**Rattus norvegicus Tyrosine-protein phosphatase non-receptor type (Ptpn3)**

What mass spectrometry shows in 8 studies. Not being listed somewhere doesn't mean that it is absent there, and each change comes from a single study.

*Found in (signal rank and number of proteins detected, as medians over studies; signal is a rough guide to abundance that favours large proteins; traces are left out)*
right ventricle	no. 3400 of 5300 (1 study)
left ventricle	no. 3400 of 5400 (1 study)
heart	no. 3400 of 5500 (4 studies, 2300 to 4200)
frontal cortex	no. 3900 of 6700 (1 study)

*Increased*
spontaneously hypertensive vs Wistar Kyoto rats, both 40 weeks old, in frontal cortex of 40-week-old rats: 2-fold (n=4)

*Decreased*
NHE6 knockout vs wild type, in hippocampus of 8.5-month-old male rats: 1.6-fold (n=7)

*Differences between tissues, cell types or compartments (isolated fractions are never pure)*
right atrium vs right ventricle, in heart tissue of rats: 1.9-fold lower (n=3)